== Homo sapiens Ubiquitin carboxyl-terminal hydrolase 4 (USP4) (entries 1 to 222 of 444) ==

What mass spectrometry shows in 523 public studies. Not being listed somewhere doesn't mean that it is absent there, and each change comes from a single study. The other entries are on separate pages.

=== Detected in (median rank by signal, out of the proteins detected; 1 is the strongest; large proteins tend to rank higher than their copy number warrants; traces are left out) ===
* urothelial cells  #980 of 7500 (1 study)
* JJN-3 cells  #1100 of 8400 (1 study)
* urothelial cells (Homo sapiens with BK polyomavirus)  #1000 of 7500 (1 study)
* renal proximal tubular epithelial cells (Homo sapiens with BK polyomavirus)  #1200 of 7500 (1 study)
* renal proximal tubular epithelial cells  #1200 of 7500 (1 study)
* dermal microvascular endothelial cells  #1200 of 6500 (1 study)
* tonsil  #1100 of 5000 (1 study)
* HFFF2 cells  #1500 of 6700 (1 study)
* NCI-H929 cells  #1700 of 8500 (1 study)
* sperm  #1300 of 4500 (6 studies, 750 to 2000)
* THP-1 macrophages (Homo sapiens with Vaccinia virus)  #1600 of 7200 (1 study)
* iPSC-derived microglia  #1600 of 6500 (3 studies, 1300 to 2200)
* MRC-5 cells  #1600 of 5900 (1 study)
* testis  #1600 of 5700 (1 study)
* HFFF-TERT fibroblasts  #1700 of 6900 (2 studies, 1400 to 2100)
* blood platelets  #1300 of 3700 (2 studies, 920 to 1600)
* colorectal tumor  #2100 of 10000 (1 study)
* KBM-7 cells  #1800 of 7500 (1 study)
* MRC-5 cells (Homo sapiens with Simian adenovirus Y25 with Severe acute respiratory syndrome coronavirus 2)  #1600 of 5900 (1 study)
* THP-1 cells  #1700 of 6000 (11 studies, middle half 1600 to 2300)
* HFFF-TERT fibroblasts (Homo sapiens with Vaccinia virus)  #1800 of 6900 (2 studies, 1600 to 2100)
* HCCLM3 cells  #1700 of 5800 (1 study)
* U1 cells (Homo sapiens with Human immunodeficiency virus 1)  #1800 of 6400 (1 study)
* RC-K8 cells  #2000 of 7800 (1 study)
* iPSC-derived macrophages  #1900 of 7200 (2 studies, 1800 to 2100)
* TIG-3 cells  #1900 of 6700 (1 study)
* HT-1080 cells  #2100 of 8500 (2 studies, 1500 to 2800)
* ARPE-19 cells  #1900 of 6600 (2 studies, 830 to 2900)
* THP-1 cells (Homo sapiens with Semliki Forest virus)  #1600 of 4900 (1 study)
* lymphoma cell lines  #2200 of 9100 (1 study)
* fibroblasts (Homo sapiens with Murine respirovirus)  #2000 of 7300 (1 study)
* HFFF2 cells (Homo sapiens with Human betaherpesvirus 5)  #1900 of 6800 (1 study)
* HFFF-TERT fibroblasts (Homo sapiens with Human betaherpesvirus 5)  #2000 of 7000 (2 studies, 1400 to 2500)
* fibroblasts  #2000 of 7300 (3 studies, 1500 to 3900)
* Mast97 cells  #2200 of 8700 (1 study)
* SaOS-2 cells  #2000 of 7000 (1 study)
* cardiac organoids  #2000 of 6600 (1 study)
* neural progenitor cells  #2100 of 7300 (3 studies, 1200 to 4900)
* OCI-Ly1 cells  #2200 of 7900 (1 study)
* SEM cells  #2200 of 8100 (1 study)
* bone marrow mesenchymal stem cells  #2100 of 7100 (1 study)
* LNCaP AI cells  #2100 of 6700 (1 study)
* SCC13 cells  #1700 of 4400 (1 study)
* pancreatic stellate cells  #1700 of 4200 (1 study)
* giant cell tumor of bone cells  #2200 of 7000 (1 study)
* organotypic epidermis  #2100 of 6700 (1 study)
* T2 cells  #1800 of 4700 (1 study)
* placenta barrier model  #2200 of 7000 (1 study)
* Mono-Mac-6 cells  #2000 of 6000 (1 study)
* KARPAS-45 cells  #1500 of 3400 (1 study)
* memory T cells  #2000 of 5500 (1 study)
* macrophages  #1700 of 3900 (1 study)
* vertebra bone marrow  #2000 of 5400 (1 study)
* peripheral blood mononuclear cells  #2100 of 6100 (4 studies, 1300 to 4000)
* NB1 cells  #2500 of 8300 (2 studies, 2300 to 2700)
* kidney tubular epithelial cells  #2600 of 9200 (1 study)
* NB4 cells  #1900 of 4900 (2 studies, 1800 to 2100)
* SET-2 cells  #2100 of 5900 (1 study)
* BT-549 cells  #2300 of 7000 (3 studies, 2000 to 2400)
* mesenchymal stem cells  #2300 of 6900 (2 studies, 1700 to 3000)
* colorectal cancer organoids  #2200 of 6300 (2 studies, 1800 to 2700)
* HFFF-TERT fibroblasts (Homo sapiens with human cytomegalovirus)  #2400 of 7300 (1 study)
* GP2d cells  #2200 of 6200 (1 study)
* EA.hy926 cells  #2500 of 7900 (2 studies, 2500 to 2600)
* fibroblasts (Homo sapiens with Human betaherpesvirus 5)  #2400 of 6900 (1 study)
* heart left ventricle  #2100 of 5600 (2 studies, 460 to 3800)
* 1BR3-hTERT cells  #2400 of 7400 (1 study)
* PC-3 and PC-3M cells  #1500 of 2600 (1 study)
* MAST109 cells  #2700 of 8700 (1 study)
* MIA PaCa-2 cells  #2300 of 6100 (5 studies, 1200 to 5600)
* NALM-6 cells  #2600 of 8100 (1 study)
* 1321N1 cells  #3000 of 11000 (1 study)
* MM6 cells  #2200 of 5900 (1 study)
* fibroblasts (Homo sapiens with human cytomegalovirus)  #2400 of 6600 (1 study)
* KCNR cells  #2700 of 8700 (1 study)
* pelvis bone marrow  #2200 of 5500 (1 study)
* U937 cells  #2200 of 5800 (5 studies, 2100 to 3500)
* D283 Med cells  #2900 of 9600 (1 study)
* naive T cells  #2200 of 5400 (1 study)
* T cells  #2000 of 4400 (3 studies, 1400 to 2300)
* OCI cells  #1600 of 2900 (1 study)
* A549 cells (Homo sapiens with Simian adenovirus Y25 with Severe acute respiratory syndrome coronavirus 2)  #2400 of 6400 (1 study)
* lung tumor  #2500 of 6600 (3 studies, 1600 to 2700)
* ME-1 cells  #2400 of 5800 (1 study)
* Hs 578T cells  #2300 of 5600 (2 studies, 1600 to 3100)
* CD34+ hematopoietic stem/progenitor cells  #2600 of 7000 (1 study)
* epithelial cells  #1700 of 2900 (1 study)
* SK-MEL-28 cells  #3300 of 11000 (1 study)
* AsPC-1 cells  #2300 of 5300 (2 studies, 1900 to 2800)
* T-ALL cells  #2800 of 7500 (1 study)
* bone marrow mesenchymal progenitor cells  #1900 of 3500 (1 study)
* blood neutrophils  #2100 of 4000 (6 studies, 1300 to 2700)
* HMC3 cells  #2900 of 8200 (1 study)
* foreskin fibroblasts  #2800 of 7200 (1 study)
* VCaP cells  #2800 of 7100 (1 study)
* ML-2 cells  #2500 of 5800 (1 study)
* skin organoid epidermis  #2700 of 7100 (1 study)
* HEL92.1.7 cells  #2500 of 5800 (1 study)
* monocyte-derived macrophages  #2500 of 5800 (5 studies, 2200 to 4600)
* MOLM-13 cells  #2900 of 7600 (2 studies, 2500 to 3300)
* AML cells  #2600 of 6000 (3 studies, 2100 to 3700)
* kidney cortex  #2700 of 6200 (1 study)
* dermal lymphatic endothelial cells  #2300 of 4600 (1 study)
* lentoid bodies  #3200 of 8700 (1 study)
* K029A cells  #2800 of 6600 (1 study)
* intestinal epithelial cell monolayers  #2500 of 5500 (1 study)
* MM.1S cells  #2800 of 6900 (4 studies, 1700 to 3200)
* metastatic pancreatic ductal adenocarcinoma tumor  #2800 of 7000 (1 study)
* SW1990 cells  #2900 of 7000 (1 study)
* RS4;11 cells  #2600 of 5800 (1 study)
* osteoblasts  #2900 of 7100 (1 study)
* white matter  #2900 of 6900 (1 study)
* Kasumi-1 cells  #2500 of 5200 (2 studies, 2000 to 3000)
* TEX cells  #2800 of 6800 (1 study)
* osteosarcoma cells  #2900 of 7100 (1 study)
* monocytes  #2000 of 3200 (1 study)
* MelJuSo cells  #2800 of 6700 (1 study)
* trophectoderm-like cells  #3200 of 8600 (1 study)
* MV4-11 cells  #2900 of 6700 (5 studies, 1500 to 3300)
* iPSC-derived neuronal cells  #3100 of 7600 (1 study)
* prostate cancer cells  #3400 of 9600 (1 study)
* NCI-H660 cells  #3400 of 9500 (1 study)
* intermediate monocytes  #2200 of 4100 (1 study)
* MDA-MB-468 cells  #2900 of 6700 (3 studies, 2700 to 3700)
* platelets  #2100 of 3500 (4 studies, 610 to 2700)
* dental pulp stem cells  #2300 of 4400 (1 study)
* CD4+CCR6+ T cells  #2500 of 5000 (1 study)
* monocyte-derived mature dendritic cells  #2200 of 3900 (1 study)
* THP-1 macrophages  #2600 of 5200 (8 studies, middle half 1600 to 2800)
* skeletal muscle fibers  #2000 of 3200 (1 study)
* U2OS cells  #3100 of 7600 (7 studies, 2300 to 3800)
* Jurkat cells  #3000 of 6800 (9 studies, middle half 2700 to 3400)
* Purkinje cells  #2100 of 3400 (1 study)
* EOL-1 cells  #2800 of 5900 (1 study)
* Panc-1 cells  #2900 of 6600 (5 studies, 2400 to 3500)
* kidney tubules  #2500 of 5000 (1 study)
* monocyte-derived mature dendritic cells (Homo sapiens with Human alphaherpesvirus 2)  #2200 of 3900 (1 study)
* HaCaT cells  #3300 of 8400 (3 studies, 3100 to 4100)
* mature monocyte-derived dendritic cells (Homo sapiens with human herpesvirus 1)  #2200 of 3800 (1 study)
* SH-SY5Y cells  #3200 of 7500 (11 studies, middle half 2600 to 4100)
* iPSC-derived astrocytes (Homo sapiens with JC polyomavirus)  #3200 of 7600 (1 study)
* endothelial cells  #2400 of 4300 (1 study)
* MCF10A cells  #3100 of 7400 (3 studies, 2900 to 3100)
* leukemic stem/progenitor cells  #3200 of 7800 (1 study)
* HUVEC  #3200 of 7500 (4 studies, 2300 to 4500)
* neutrophils  #2100 of 3200 (3 studies, 1600 to 2300)
* MCF-7 cells  #3200 of 7300 (12 studies, middle half 2700 to 4300)
* BT-20 cells  #3300 of 8100 (1 study)
* mature monocyte-derived dendritic cells (Homo sapiens with human herpesvirus 2)  #2300 of 3800 (1 study)
* HL-60 cells  #2800 of 5700 (3 studies, 2400 to 3000)
* peripheral blood leukemia cells  #2800 of 5600 (3 studies, 2600 to 3400)
* OCI-AML2 cells  #2700 of 5200 (2 studies, 2600 to 2800)
* PC-3 cells  #3000 of 6400 (7 studies, 2500 to 4400)
* SUM159PT cells  #2900 of 6000 (4 studies, 2500 to 3100)
* colon  #2900 of 5800 (2 studies, 2800 to 2900)
* HEK293T cells  #3200 of 7300 (16 studies, middle half 2900 to 3500)
* Calu-3 cells (Homo sapiens with Severe acute respiratory syndrome coronavirus 2)  #3300 of 7400 (1 study)
* GAMG cells  #3200 of 7000 (2 studies, 2500 to 3800)
* low-density neutrophils  #2200 of 3200 (1 study)
* OCI-AML5 cells  #2900 of 5900 (1 study)
* BJ-5ta cells  #3000 of 6400 (1 study)
* skeletal muscle  #2700 of 4900 (2 studies, 2500 to 2800)
* A673 cells  #2900 of 5900 (2 studies, 1900 to 3900)
* skin-derived mast cells  #2400 of 4100 (1 study)
* HT-29 cells  #3500 of 8300 (4 studies, 2900 to 3900)
* mobilized peripheral blood CD34+ cells  #3500 of 8300 (1 study)
* BT-474 cells  #3000 of 6100 (3 studies, 2900 to 3200)
* HFF-1 cells  #2800 of 5400 (3 studies, 2600 to 3700)
* induced neurons  #3300 of 7600 (3 studies, 2600 to 4300)
* pancreatic cancer cells  #3200 of 7000 (2 studies, 2900 to 3500)
* JeKo-1 cells  #2800 of 5500 (1 study)
* WM239A cells  #3200 of 7200 (1 study)
* LX-2 cells  #3300 of 7300 (2 studies, 2700 to 3900)
* prefrontal cortex  #3500 of 8500 (1 study)
* midbrain organoids  #3000 of 6300 (1 study)
* vertebra  #2900 of 5700 (1 study)
* PL-21 cells  #2900 of 5700 (1 study)
* thymus  #2100 of 3100 (1 study)
* aortic smooth muscle cells  #2800 of 5300 (1 study)
* MOLT-4 cells  #3000 of 6100 (1 study)
* K562 cells  #3300 of 7100 (11 studies, middle half 2900 to 3600)
* HEK293T cells (Homo sapiens with Severe acute respiratory syndrome coronavirus 2)  #2800 of 5200 (1 study)
* N/TERT keratinocytes  #2700 of 4700 (1 study)
* SK-BR-3 cells  #2900 of 5600 (1 study)
* KG-1a cells  #3000 of 6000 (1 study)
* cultured cancer cells  #3600 of 8300 (1 study)
* monocyte-derived mature dendritic cells (Homo sapiens with Human alphaherpesvirus 1)  #2400 of 3900 (1 study)
* lung  #3700 of 8800 (3 studies, 2600 to 4500)
* LP-1 cells  #3500 of 8100 (1 study)
* OCI-AML3 cells  #2600 of 4300 (3 studies, 1500 to 2600)
* CD4+ T cells  #3500 of 7700 (2 studies, 2300 to 4700)
* enteroids  #3100 of 6300 (1 study)
* medulloblastoma  #3500 of 7700 (2 studies, 3300 to 3600)
* head and neck squamous cell carcinoma tumor  #3800 of 9200 (1 study)
* MEL202 R625G-DEG cells  #3500 of 7900 (1 study)
* mesangial cells  #3300 of 6800 (1 study)
* SW480 and SW620 cells  #2400 of 3700 (1 study)
* Huh1 cells  #3000 of 5900 (2 studies, 2300 to 3800)
* liver spheroids  #3100 of 5900 (1 study)
* exocrine pancreas  #3000 of 5800 (2 studies, 2000 to 4000)
* pelvis  #2900 of 5400 (1 study)
* SIG-M5 cells  #3000 of 5800 (1 study)
* skin  #2800 of 4800 (1 study)
* MDA-MB-231 cells  #3100 of 6100 (16 studies, middle half 2300 to 3700)
* Ishikawa cells  #3300 of 6800 (1 study)
* LS1034 cells  #3600 of 7900 (1 study)
* microglia  #3400 of 7200 (1 study)
* A2780 cells  #3500 of 7600 (2 studies, 2600 to 4400)
* brain microvascular endothelial cells  #2800 of 4900 (5 studies, 2100 to 3600)
* medulloblastoma tumor  #3700 of 8300 (1 study)
* DAOY cells  #3400 of 7000 (1 study)
* SW480 cells  #3500 of 7400 (6 studies, 1800 to 4300)
* umbilical vein endothelial cells  #3000 of 5600 (4 studies, 1900 to 3800)
* DLD-1 cells  #3800 of 8900 (3 studies, 2600 to 5300)
* hTERT RPE-1 cells  #3600 of 7800 (2 studies, 3500 to 3600)
* tumor pericytes  #3000 of 5600 (1 study)
* endometrium  #2600 of 4000 (1 study)
* bronchial epithelial cells (Homo sapiens with Severe acute respiratory syndrome-related coronavirus)  #3000 of 5400 (1 study)
* bronchial epithelial cells (Homo sapiens with Severe acute respiratory syndrome coronavirus 2)  #3000 of 5400 (1 study)
* iPSC-derived neurons  #3700 of 8100 (3 studies, 3500 to 3700)
* tumor  #3300 of 6200 (1 study)
* synovial fibroblasts  #3200 of 6000 (1 study)